**RBM8A (RNA-binding protein 8A) in Bos taurus**

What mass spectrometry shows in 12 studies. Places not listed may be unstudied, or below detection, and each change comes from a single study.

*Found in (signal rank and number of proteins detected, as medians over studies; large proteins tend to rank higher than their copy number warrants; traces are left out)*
  granulosa cells	no. 510 of 4100 (1 study)
  myoblasts	no. 720 of 4800 (1 study)
  testis	no. 780 of 4400 (1 study)
  blastocyst	no. 900 of 2300 (1 study)
  submandibular gland	no. 1100 of 3100 (1 study)
  MDBK cells	no. 1300 of 3100 (1 study)
  MDBK cells (Bos taurus with Caprine alphaherpesvirus 1)	no. 1300 of 3100 (1 study)
  cumulus cells	no. 1200 of 2100 (1 study)
  anterior pituitary	no. 1600 of 3800 (1 study)
  corpus luteum	no. 1100 of 1700 (1 study)
  rumen epithelium	no. 1800 of 3000 (1 study)
  arcuate nucleus	no. 2300 of 4300 (1 study)
  kidney	no. 2900 of 5200 (1 study)